Proteome of human cancer-associated fibroblast lines from lung, colorectal and pancreatic tumours (1 to 397 of 6366)

Whole-cell lysates were profiled from three cultured human stromal cell lines: commercial cancer-associated fibroblasts from lung and colorectal tumours, plus pancreatic stellate cells used to represent pancreatic tumour fibroblasts. Cancer-associated fibroblasts build and remodel the extracellular matrix around tumours and can take on a contractile myofibroblast state.

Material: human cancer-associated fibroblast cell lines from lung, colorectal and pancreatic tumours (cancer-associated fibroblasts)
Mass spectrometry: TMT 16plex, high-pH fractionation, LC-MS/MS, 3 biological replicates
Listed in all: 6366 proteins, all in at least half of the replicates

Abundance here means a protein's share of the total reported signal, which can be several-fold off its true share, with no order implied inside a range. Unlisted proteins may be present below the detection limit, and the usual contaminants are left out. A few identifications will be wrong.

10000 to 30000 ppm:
Neuroblast differentiation-associated protein AHNAK (AHNAK); Myosin-9 (MYH9); Vimentin (VIM).

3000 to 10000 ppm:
Annexin A2 (ANXA2); Annexin A5 (ANXA5); Annexin A6 (ANXA6); Cytoskeleton-associated protein 4 (CKAP4); Collagen alpha-1(I) chain (COL1A1); Collagen alpha-3(VI) chain (COL6A3); Cytoplasmic dynein 1 heavy chain 1 (DYNC1H1); Elongation factor 2 (EEF2); Alpha-enolase (ENO1); Filamin-C (FLNC); Fibronectin (FN1); Glyceraldehyde-3-phosphate dehydrogenase (GAPDH); Endoplasmin (HSP90B1).
Endoplasmic reticulum chaperone BiP (HSPA5); Prelamin-A/C (LMNA); Protein disulfide-isomerase (P4HB); Pyruvate kinase PKM (PKM); Ribosome-binding protein 1 (RRBP1); Spectrin alpha chain, non-erythrocytic 1 (SPTAN1); Transgelin (TAGLN); Talin-1 (TLN1); Vinculin (VCL).

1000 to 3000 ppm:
ATP-citrate synthase (ACLY); Alpha-actinin-1 (ACTN1); Alpha-actinin-4 (ACTN4); Aldehyde dehydrogenase 1A1 (ALDH1A1); Fructose-bisphosphate aldolase A (ALDOA); Annexin A1 (ANXA1); Aspartyl/asparaginyl beta-hydroxylase (ASPH); ATP synthase F(1) complex subunit alpha, mitochondrial (ATP5F1A); ATP synthase F(1) complex subunit beta, mitochondrial (ATP5F1B); Caldesmon (CALD1); Calreticulin (CALR); Calumenin (CALU); Adenylyl cyclase-associated protein 1 (CAP1); Cysteine--tRNA ligase, cytoplasmic (CARS1); T-complex protein 1 subunit epsilon (CCT5); T-complex protein 1 subunit zeta (CCT6A); Cytoskeleton-associated protein 5 (CKAP5); Clathrin heavy chain 1 (CLTC); Calponin-2 (CNN2); Collagen alpha-1(XII) chain (COL12A1); Collagen alpha-2(I) chain (COL1A2); Collagen alpha-1(VI) chain (COL6A1); Collagen alpha-2(VI) chain (COL6A2); Coatomer subunit alpha (COPA); Dystonin (DST); Early endosome antigen 1 (EEA1); EH domain-containing protein 2 (EHD2); Eukaryotic translation initiation factor 3 subunit A (EIF3A); Bifunctional glutamate/proline--tRNA ligase (EPRS1); Fatty acid synthase (FASN).
Glycine--tRNA ligase (GARS1); Stalled ribosome sensor GCN1 (GCN1); Trifunctional enzyme subunit alpha, mitochondrial (HADHA); Vigilin (HDLBP); Heterogeneous nuclear ribonucleoprotein K (HNRNPK); Heat shock cognate 71 kDa protein (HSPA8); 60 kDa heat shock protein, mitochondrial (HSPD1); Hypoxia up-regulated protein 1 (HYOU1); Importin-5 (IPO5); Ras GTPase-activating-like protein IQGAP1 (IQGAP1); Integrin beta-1 (ITGB1); L-lactate dehydrogenase A chain (LDHA); Galectin-1 (LGALS1); Prolow-density lipoprotein receptor-related protein 1 (LRP1); Leucine-rich PPR motif-containing protein, mitochondrial (LRPPRC); Microtubule-actin cross-linking factor 1, isoforms 1/2/3/4/5 (MACF1); Microtubule-associated protein 1A (MAP1A); Microtubule-associated protein 1B (MAP1B); Microtubule-associated protein 4 (MAP4); Moesin (MSN); Major vault protein (MVP); Myosin-10 (MYH10); Myosin light polypeptide 6 (MYL6); Myosin light chain kinase, smooth muscle (MYLK); Myoferlin (MYOF); Prolyl 4-hydroxylase subunit alpha-1 (P4HA1); Palladin (PALLD); Programmed cell death 6-interacting protein (PDCD6IP); Protein disulfide-isomerase A4 (PDIA4); Profilin-1 (PFN1).
6-phosphogluconate dehydrogenase, decarboxylating (PGD); Phosphoglycerate kinase 1 (PGK1); Procollagen-lysine,2-oxoglutarate 5-dioxygenase 1 (PLOD1); Procollagen-lysine,2-oxoglutarate 5-dioxygenase 2 (PLOD2); Peptidyl-prolyl cis-trans isomerase B (PPIB); DNA-dependent protein kinase catalytic subunit (PRKDC); Ankycorbin (RAI14); Large ribosomal subunit protein uL10 (RPLP0); Dolichyl-diphosphooligosaccharide--protein glycosyltransferase subunit 1 (RPN1); Reticulon-4 (RTN4); Protein transport protein Sec31A (SEC31A); Septin-9 (SEPTIN9); Plasminogen activator inhibitor 2 (SERPINB2); Serpin H1 (SERPINH1); Staphylococcal nuclease domain-containing protein 1 (SND1); Spectrin beta chain, non-erythrocytic 1 (SPTBN1); Signal transducer and activator of transcription 1-alpha/beta (STAT1); Transgelin-2 (TAGLN2); Transaldolase (TALDO1); Protein-glutamine gamma-glutamyltransferase 2 (TGM2); Triosephosphate isomerase (TPI1); Tropomyosin alpha-1 chain (TPM1); Tropomyosin alpha-4 chain (TPM4); Tubulin beta chain (TUBB); Ubiquitin-like modifier-activating enzyme 1 (UBA1); Ubiquitin carboxyl-terminal hydrolase isozyme L1 (UCHL1); UDP-glucose:glycoprotein glucosyltransferase 1 (UGGT1); Utrophin (UTRN); Transitional endoplasmic reticulum ATPase (VCP); Tryptophan--tRNA ligase, cytoplasmic (WARS1).
WD repeat-containing protein 1 (WDR1).

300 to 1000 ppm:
Alanine--tRNA ligase, cytoplasmic (AARS1); Very long-chain specific acyl-CoA dehydrogenase, mitochondrial (ACADVL); Cytoplasmic aconitate hydratase (ACO1); Actin-related protein 2 (ACTR2); Actin-related protein 3 (ACTR3); Alcohol dehydrogenase class-3 (ADH5); Adenylosuccinate synthetase isozyme 2 (ADSS2); Actin filament-associated protein 1 (AFAP1); Protein AHNAK2 (AHNAK2); Delta-1-pyrroline-5-carboxylate synthase (ALDH18A1); Mitochondrial 10-formyltetrahydrofolate dehydrogenase (ALDH1L2); Aminopeptidase N (ANPEP); AP-2 complex subunit alpha-1 (AP2A1); AP-2 complex subunit beta (AP2B1); AP-3 complex subunit beta-1 (AP3B1); Coatomer subunit delta (ARCN1); Actin-related protein 2/3 complex subunit 2 (ARPC2); Asparagine synthetase [glutamine-hydrolyzing] (ASNS); Atlastin-3 (ATL3); Sodium/potassium-transporting ATPase subunit alpha-1 (ATP1A1); Sarcoplasmic/endoplasmic reticulum calcium ATPase 2 (ATP2A2); V-type proton ATPase subunit C 1 (ATP6V1C1); Multifunctional protein CAD (CAD).
Calmodulin-3 (CALM3); Cullin-associated NEDD8-dissociated protein 1 (CAND1); Calnexin (CANX); Calpain-2 catalytic subunit (CAPN2); F-actin-capping protein subunit beta (CAPZB); Caveolin-1 (CAV1); Caveolae-associated protein 1 (CAVIN1); T-complex protein 1 subunit beta (CCT2); T-complex protein 1 subunit gamma (CCT3); T-complex protein 1 subunit delta (CCT4); T-complex protein 1 subunit theta (CCT8); CD44 antigen (CD44); Cell division control protein 42 homolog (CDC42); Cofilin-1 (CFL1); Chloride intracellular channel protein 1 (CLIC1); Chloride intracellular channel protein 4 (CLIC4); Calponin-1 (CNN1); Calponin-3 (CNN3); Collagen alpha-1(III) chain (COL3A1); Collagen alpha-1(V) chain (COL5A1); Procollagen galactosyltransferase 1 (COLGALT1); Catechol O-methyltransferase (COMT); Coatomer subunit beta (COPB1).
Coatomer subunit beta' (COPB2); Coatomer subunit gamma-1 (COPG1); Coronin-1C (CORO1C); Cartilage-associated protein (CRTAP); Citrate synthase, mitochondrial (CS); Catenin alpha-1 (CTNNA1); CTP synthase 1 (CTPS1); Cathepsin B (CTSB); Src substrate cortactin (CTTN); NADH-cytochrome b5 reductase 3 (CYB5R3); Drebrin (DBN1); Dynactin subunit 1 (DCTN1); Dynactin subunit 2 (DCTN2); DNA damage-binding protein 1 (DDB1); ATP-dependent RNA helicase DDX1 (DDX1); ATP-dependent RNA helicase A (DHX9); DnaJ homolog subfamily C member 13 (DNAJC13); Dihydropyrimidinase-related protein 2 (DPYSL2); Dihydropyrimidinase-related protein 3 (DPYSL3); Destrin (DSTN); Endothelin-converting enzyme 1 (ECE1); Proteasome adapter and scaffold protein ECM29 (ECPAS); Elongation factor 1-beta (EEF1B2).
Elongation factor 1-gamma (EEF1G); 116 kDa U5 small nuclear ribonucleoprotein component (EFTUD2); EH domain-containing protein 1 (EHD1); Eukaryotic translation initiation factor 3 subunit B (EIF3B); Eukaryotic translation initiation factor 3 subunit I (EIF3I); Eukaryotic initiation factor 4A-I (EIF4A1); Eukaryotic translation initiation factor 4 gamma 2 (EIF4G2); Eukaryotic translation initiation factor 5B (EIF5B); (Bos taurus) similar to alpha-2-macroglobulin isoform 1 (ENSEMBL:ENSBTAP00000024146); Band 4.1-like protein 2 (EPB41L2); Endoplasmic reticulum aminopeptidase 1 (ERAP1); Erlin-2 (ERLIN2); Extended synaptotagmin-1 (ESYT1); Phenylalanine--tRNA ligase beta subunit (FARSB); Fermitin family homolog 2 (FERMT2); Peptidyl-prolyl cis-trans isomerase FKBP10 (FKBP10); Peptidyl-prolyl cis-trans isomerase FKBP9 (FKBP9); Protein flightless-1 homolog (FLII); Fascin (FSCN1); Glucose-6-phosphate 1-dehydrogenase (G6PD); Neutral alpha-glucosidase AB (GANAB); 1,4-alpha-glucan-branching enzyme (GBE1); Golgi-specific brefeldin A-resistance guanine nucleotide exchange factor 1 (GBF1).
Guanylate-binding protein 1 (GBP1); Rab GDP dissociation inhibitor beta (GDI2); Golgi apparatus protein 1 (GLG1); Golgin subfamily A member 3 (GOLGA3); Golgin subfamily A member 4 (GOLGA4); Golgin subfamily B member 1 (GOLGB1); Glucose-6-phosphate isomerase (GPI); Glutathione S-transferase omega-1 (GSTO1); Glutathione S-transferase P (GSTP1); Histone H1.5 (H1-5); Trifunctional enzyme subunit beta, mitochondrial (HADHB); Beta-hexosaminidase subunit beta (HEXB); Hexokinase-1 (HK1); Heterogeneous nuclear ribonucleoprotein A1 (HNRNPA1); Heterogeneous nuclear ribonucleoproteins A2/B1 (HNRNPA2B1); Heterogeneous nuclear ribonucleoprotein H (HNRNPH1); Heterogeneous nuclear ribonucleoprotein M (HNRNPM); Heterogeneous nuclear ribonucleoprotein R (HNRNPR); Peroxisomal multifunctional enzyme type 2 (HSD17B4); Heat shock protein HSP 90-alpha (HSP90AA1); Heat shock protein HSP 90-beta (HSP90AB1); Heat shock 70 kDa protein 1B (HSPA1B); Heat shock-related 70 kDa protein 2 (HSPA2).
Heat shock 70 kDa protein 4 (HSPA4); Stress-70 protein, mitochondrial (HSPA9); Heat shock protein beta-1 (HSPB1); Heat shock protein beta-6 (HSPB6); Heat shock protein 105 kDa (HSPH1); E3 ubiquitin-protein ligase HUWE1 (HUWE1); Isoleucine--tRNA ligase, cytoplasmic (IARS1); Gamma-interferon-inducible protein 16 (IFI16); Cation-independent mannose-6-phosphate receptor (IGF2R); Scaffold protein ILK (ILK); MICOS complex subunit MIC60 (IMMT); Integrin alpha-5 (ITGA5); Integrin alpha-V (ITGAV); Kinesin-1 heavy chain (KIF5B); Importin subunit beta-1 (KPNB1); Kinectin (KTN1); Laminin subunit beta-1 (LAMB1); Laminin subunit gamma-1 (LAMC1); Cytosol aminopeptidase (LAP3); LIM and SH3 domain protein 1 (LASP1); L-lactate dehydrogenase B chain (LDHB); LIM domain and actin-binding protein 1 (LIMA1); Lamin-B1 (LMNB1).
Lamin-B2 (LMNB2); LIM domain only protein 7 (LMO7); Lipoma-preferred partner (LPP); Leucine-rich repeat-containing protein 59 (LRRC59); Mesencephalic astrocyte-derived neurotrophic factor (MANF); Matrin-3 (MATR3); Malate dehydrogenase, mitochondrial (MDH2); NADP-dependent malic enzyme (ME1); C-type mannose receptor 2 (MRC2); C-1-tetrahydrofolate synthase, cytoplasmic (MTHFD1); Exosome RNA helicase MTR4 (MTREX); Unconventional myosin-Ib (MYO1B); Unconventional myosin-Ic (MYO1C); Asparagine--tRNA ligase, cytoplasmic (NARS1); Nucleolin (NCL); Nestin (NES); Nexilin (NEXN); Protein Niban 2 (NIBAN2); NAD(P) transhydrogenase, mitochondrial (NNT); Puromycin-sensitive aminopeptidase (NPEPPS); Nucleophosmin (NPM1); Vesicle-fusing ATPase (NSF); 5'-nucleotidase (NT5E).
Nucleobindin-1 (NUCB1); Nucleobindin-2 (NUCB2); Nuclear mitotic apparatus protein 1 (NUMA1); Prolyl 3-hydroxylase 1 (P3H1); Bifunctional 3'-phosphoadenosine 5'-phosphosulfate synthase 2 (PAPSS2); Parkinson disease protein 7 (PARK7); Protein mono-ADP-ribosyltransferase PARP4 (PARP4); Alpha-parvin (PARVA); Protein disulfide-isomerase A6 (PDIA6); PDZ and LIM domain protein 1 (PDLIM1); PDZ and LIM domain protein 5 (PDLIM5); PDZ and LIM domain protein 7 (PDLIM7); ATP-dependent 6-phosphofructokinase, platelet type (PFKP); Phosphoacetylglucosamine mutase (PGM3); Prohibitin 1 (PHB1); D-3-phosphoglycerate dehydrogenase (PHGDH); Perilipin-3 (PLIN3); Multifunctional procollagen lysine hydroxylase and glycosyltransferase LH3 (PLOD3); Plastin-3 (PLS3); Protein O-glucosyltransferase 3 (POGLUT3); Peptidyl-prolyl cis-trans isomerase A (PPIA); Serine/threonine-protein phosphatase 2A 65 kDa regulatory subunit A alpha isoform (PPP2R1A); Peroxiredoxin-1 (PRDX1).
Thioredoxin-dependent peroxide reductase, mitochondrial (PRDX3); Peroxiredoxin-6 (PRDX6); Pre-mRNA-processing-splicing factor 8 (PRPF8); Phosphoserine aminotransferase (PSAT1); 26S proteasome regulatory subunit 4 (PSMC1); 26S proteasome regulatory subunit 7 (PSMC2); 26S proteasome regulatory subunit 6A (PSMC3); 26S proteasome regulatory subunit 6B (PSMC4); 26S proteasome regulatory subunit 8 (PSMC5); 26S proteasome non-ATPase regulatory subunit 1 (PSMD1); 26S proteasome non-ATPase regulatory subunit 11 (PSMD11); 26S proteasome non-ATPase regulatory subunit 2 (PSMD2); 26S proteasome non-ATPase regulatory subunit 3 (PSMD3); Glycogen phosphorylase, brain form (PYGB); Glycogen phosphorylase, liver form (PYGL); Small ribosomal subunit protein RACK1 (RACK1); Ran GTPase-activating protein 1 (RANGAP1); Rap1 GTPase-GDP dissociation stimulator 1 (RAP1GDS1); Arginine--tRNA ligase, cytoplasmic (RARS1); Reticulocalbin-1 (RCN1); Reticulocalbin-3 (RCN3); Ribonuclease inhibitor (RNH1); Large ribosomal subunit protein uL1 (RPL10A).
Large ribosomal subunit protein uL22 (RPL17); Large ribosomal subunit protein eL19 (RPL19); Large ribosomal subunit protein uL23 (RPL23A); Large ribosomal subunit protein uL3 (RPL3); Large ribosomal subunit protein uL4 (RPL4); Large ribosomal subunit protein uL18 (RPL5); Large ribosomal subunit protein eL6 (RPL6); Large ribosomal subunit protein uL30 (RPL7); Large ribosomal subunit protein eL8 (RPL7A); Large ribosomal subunit protein uL2 (RPL8); Large ribosomal subunit protein P2 (RPLP2); Small ribosomal subunit protein eS10 (RPS10); Small ribosomal subunit protein uS15 (RPS13); Small ribosomal subunit protein uS19 (RPS15); Small ribosomal subunit protein uS8 (RPS15A); Small ribosomal subunit protein eS17 (RPS17); Small ribosomal subunit protein eS19 (RPS19); Small ribosomal subunit protein uS5 (RPS2); Ubiquitin-ribosomal protein eS31 fusion protein (RPS27A); Small ribosomal subunit protein uS3 (RPS3); Small ribosomal subunit protein eS1 (RPS3A); Small ribosomal subunit protein uS7 (RPS5); Small ribosomal subunit protein eS7 (RPS7).
Small ribosomal subunit protein uS2 (RPSA); Ras suppressor protein 1 (RSU1); RNA-splicing ligase RtcB homolog (RTCB); RNA transcription, translation and transport factor protein (RTRAF); Protein S100-A6 (S100A6); Lysosome membrane protein 2 (SCARB2); Sterol carrier protein 2 (SCP2); Protein transport protein Sec23A (SEC23A); Protein transport protein Sec24D (SEC24D); Septin-2 (SEPTIN2); Septin-7 (SEPTIN7); Splicing factor, proline- and glutamine-rich (SFPQ); Serine hydroxymethyltransferase, mitochondrial (SHMT2); U5 small nuclear ribonucleoprotein 200 kDa helicase (SNRNP200); SPARC (SPARC); Sulfide:quinone oxidoreductase, mitochondrial (SQOR); Signal recognition particle subunit SRP54 (SRP54); Signal recognition particle receptor subunit alpha (SRPRA); Lupus La protein (SSB); Stress-induced-phosphoprotein 1 (STIP1); Serine-threonine kinase receptor-associated protein (STRAP); Threonine--tRNA ligase 1, cytoplasmic (TARS1); T-complex protein 1 subunit alpha (TCP1).
Transferrin receptor protein 1 (TFRC); Transforming growth factor-beta-induced protein ig-h3 (TGFBI); Thrombospondin-1 (THBS1); Transketolase (TKT); DNA topoisomerase 1 (TOP1); Tripeptidyl-peptidase 2 (TPP2); Nucleoprotein TPR (TPR); Transcription intermediary factor 1-beta (TRIM28); Tubulin beta-6 chain (TUBB6); Thioredoxin (TXN); Thioredoxin domain-containing protein 5 (TXNDC5); Thioredoxin reductase 1, cytoplasmic (TXNRD1); Uveal autoantigen with coiled-coil domains and ankyrin repeats (UACA); Ubiquitin-conjugating enzyme E2 N (UBE2N); E3 ubiquitin-protein ligase UBR4 (UBR4); UDP-glucose 6-dehydrogenase (UGDH); UTP--glucose-1-phosphate uridylyltransferase (UGP2); General vesicular transport factor p115 (USO1); Ubiquitin carboxyl-terminal hydrolase 9X (USP9X); Valine--tRNA ligase (VARS1); Vascular cell adhesion protein 1 (VCAM1); Non-selective voltage-gated ion channel VDAC1 (VDAC1); Non-selective voltage-gated ion channel VDAC2 (VDAC2).
X-ray repair cross-complementing protein 5 (XRCC5); X-ray repair cross-complementing protein 6 (XRCC6); Tyrosine--tRNA ligase, cytoplasmic (YARS1); 14-3-3 protein zeta/delta (YWHAZ); Zyxin (ZYX).

Vimentin, AHNAK, non-muscle myosin and the focal-adhesion proteins talin and vinculin dominate, along with collagens (COL1A1, COL1A2, COL6A3, COL12A1), fibronectin and the collagen chaperone SERPINH1. Transgelin and caldesmon point to a contractile, myofibroblast-like phenotype. The pancreatic line consists of stellate cells rather than fibroblasts isolated from a tumour.